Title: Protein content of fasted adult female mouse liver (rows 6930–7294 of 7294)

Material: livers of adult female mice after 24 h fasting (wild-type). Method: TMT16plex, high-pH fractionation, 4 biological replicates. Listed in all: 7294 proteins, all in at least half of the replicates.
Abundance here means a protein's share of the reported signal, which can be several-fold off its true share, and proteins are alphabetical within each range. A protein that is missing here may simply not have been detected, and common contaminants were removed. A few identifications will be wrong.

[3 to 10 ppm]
- 1110065P20Rik
- 4933434E20Rik
- Aar2
- Abcc10
- Abhd17c
- Abr
- Actr6
- Adat1
- Adprm
- Aida
- Aktip
- Aldh1l2
- Ammecr1l
- Aox2
- Asnsd1
- Atf7
- Atg4c
- Atp13a3
- B3GNT2
- B4galt7
- Birc2
- Bnip2
- Brd8
- Brf1
- C2cd5
- Card10
- Cavin3
- Ccdc88b
- Ccnd1
- Cdhr5
- Cdk2/Cdk3
- Cdk4
- Cdr2l
- Cep104
- Chlsn
- Cic
- Clcn3
- Cldnd1
- Col6a4
- Cox11
- Cox7a2
- Crocc2
- Crtc1
- Ctdspl2
- Dcun1d3
- Dennd5a
- Desi2
- Dhx40
- Dmac2
- Dok2
- Eapp
- Eef1akmt4/Eef1akmt4-Ece2
- Ehmt2
- Eif2ak3
- Eif4e3
- Elac1
- Enah
- Entr1
- Eps8
- Ercc4
- Espn
- Esr1
- Fam193a
- Fam219b
- Fam25a
- Fkbp10
- Fnip1
- Gabpb1
- Gas7
- Gmeb2
- Gmpr
- Gnb4
- Gnptab
- Golph3l
- Gramd1c
- Gtf2a1
- Gtf2h3
- Gtpbp2
- H2-DMb1
- Haus3
- Hdac6
- Hgh1
- Hpf1
- Icmt
- Ikbip
- Immp1l
- Ing2
- Irf7
- Itpkc
- Katna1/Katnal1
- Kiaa0319l
- Kiaa0513
- Kifap3
- Kmt2a
- Kmt2d
- Lamtor5
- Lats1
- Lrch1
- Lrp2
- Lrrc14
- Ly6c2/Ly6c1
- Ly6d
- Lyrm9
- Lzts3
- Mad2l1bp
- Mamdc2
- Man2a2
- Map4k2
- Mbnl2
- Med11
- Mettl1
- Mettl25
- Mfsd1
- Mfsd5
- Mid1
- Mien1
- Mllt10
- Mmp19
- Mmrn1
- Mmrn2
- Mpv17l2
- Mras
- Mreg
- Mrm2
- Mterf4
- Mvb12a
- Mxra7
- Myo9a
- Nacc2
- Ndst2
- Ngfr
- Nkapd1
- Nol3
- Nol6
- Notch1
- Npc1l1
- Nt5dc2
- Olfml3
- Orai3
- Otud3
- P3h4
- Pcolce
- Pde6d
- Phf1
- Phf8
- Pign
- Plekhm2
- Polr1e
- Pomgnt2
- Ppp1r14b
- Prkch
- Prss3b
- Psen1
- Ptcd1
- Pwwp2b
- Pxdc1
- Uncharacterized protein CXorf38 homolog (Q8C5K5)
- Bombesin receptor-activated protein C6orf89 homolog (Q99KU6)
- UPF0449 protein C19orf25 homolog (Q9D7E4)
- Mitochondrial protein C2orf69 homolog (Q9D9H8)
- Rabepk
- Ramac
- Rassf7
- Rdh5
- Rnf115
- Rnf126
- Rnf5
- Rpp40
- Rttn
- Rwdd2b
- Scamp2
- Septin5
- Serac1
- Sesn1
- Sf3b5
- Sh3tc1
- Slc12a6
- Slc23a2
- Slc26a11
- Slc35a1
- Slc4a2
- Smoc2
- Smyd2
- Sntg2
- Sparc
- Srebf1
- Stard13
- Stk17b
- Supt3
- Synm
- Thap12
- Tie1
- Tmem134
- Tmem259
- Tomm7
- Tor3a
- Tprn
- Tsen2
- Tspan7
- Ttc3
- Ttc9c
- Uba52/Ubc/Ubb
- Ubn1
- Ulk1
- Upp2
- Urm1
- Usp32
- Vill
- Vma12
- Zbtb11
- Zbtb16
- Zdhhc13
- Zfp275
- Zfp36l2
- Zmym4
- Znf768

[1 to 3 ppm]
- 4930523C07Rik
- Adcy4
- Ajuba
- Ankrd52
- Arhgap10
- Arhgef10
- Arhgef17
- Armc5
- Asb6
- Atp11a
- Bap1
- Bpifa2
- Calcrl
- Capn6
- Ccnl2
- Ccnt2
- Cd34
- Cep250
- Clec11a
- Clec12a
- Cnot6l
- Cnpy4
- Col2a1
- Crmp1
- Crppa
- Cuedc2
- Cyp4f16
- Dcp1b
- Dhdds
- Dnase2b
- Dnm1
- Dtx2
- Dvl3/Dvl2
- Eaf1
- Ecel1
- Edrf1
- Elapor1
- Elovl2
- Ern1
- Far1
- Fbxo28
- Fbxw8
- Fes
- Fuca2
- Furin
- Gga3
- Gimap3/Gimap5
- Gimap7
- Gnptg
- Gpr39
- Gzf1
- H1f10
- H2-T22
- Hdac4
- Hirip3
- Hus1
- Ighv1-62-1
- Ipo13
- Irf5
- Kat5
- Kcnn2/Kcnn3
- Kifc3
- Kit
- Klhl42
- Lage3
- Leng8
- Limk2/Limk1
- Lyrm2
- Manea
- Mapkapk3
- Mast2
- Mast4
- Mcfd2
- Med17
- Mettl15
- Mfap2
- Mfsd10
- Mief2
- Mier1
- Mterf3
- Mtrf1l
- Ncapd3
- Ncoa1
- Nek3
- Nphp3
- Nsmaf
- Ntaq1
- Ntmt1
- Nudt13
- Orai1
- Pan3
- Pde5a
- Pla2r1
- Plekha2
- Plod2
- Plscr3
- Plscr4
- Ppp2r5b
- Prg2
- Prkcb
- Prr3
- Ptov1
- Rab34
- Rbis
- Rnd1
- Rpia
- Rusc2
- S1pr1
- Sash3
- Scai
- Setd7
- Sh2d4b
- Sh3bgr
- Slc5a1
- Smc1b
- Smim8
- Smn1
- Sos2
- Spats2l
- Suco
- Tead1
- Tinag
- Tlk2/Tlk1
- Tlr2
- Tmem132e
- Tmem51
- Tmem63a
- Tmtc2
- Tram2
- Tsc22d3
- Tyms
- Ubxn8
- Utp3
- Wls
- Xaf1
- Zfp644
- Zmym3
- Znf335
- Znf639
- Znf654
- Znhit3

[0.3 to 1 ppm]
- Islr
- Itgb4
- Slc25a26
- Smyd3
- Tanc2
- Tent2
- Tmem70

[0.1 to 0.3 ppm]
- Jmjd7